Title: I79_006816 – Carboxypeptidase in Cricetulus griseus

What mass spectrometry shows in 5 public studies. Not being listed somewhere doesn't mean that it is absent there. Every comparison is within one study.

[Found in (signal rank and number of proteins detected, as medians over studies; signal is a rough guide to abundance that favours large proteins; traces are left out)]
* CHO-K1GS cells	no. 920 of 4700 (1 study)
* CHO-K1 cells	no. 1100 of 4400 (3 studies, 530 to 1200)

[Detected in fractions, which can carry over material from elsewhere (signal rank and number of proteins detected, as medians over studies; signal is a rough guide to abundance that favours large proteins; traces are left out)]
* CHO cells, culture medium	no. 210 of 1400 (1 study)

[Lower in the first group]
* stationary phase (168 h) vs exponential growth phase (96 h) — non-antibody-producing CHO-K1GS cells grown in shake-flask culture — 2.6-fold (n=4)

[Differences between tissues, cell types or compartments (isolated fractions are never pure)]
* small extracellular vesicles vs microvesicles, late death phase — Cricetulus griseus CHO-K1 cells — quantified only in EV late death (n=2)